# Keratin 97 (krt97), Danio rerio

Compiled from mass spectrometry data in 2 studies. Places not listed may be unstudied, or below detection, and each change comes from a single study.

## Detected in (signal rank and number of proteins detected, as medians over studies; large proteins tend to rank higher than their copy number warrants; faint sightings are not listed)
- larval trunk | rank 430 of 5700 (1 study)
- ventricle | rank 840 of 5000 (1 study)
- atrium | rank 880 of 5300 (1 study)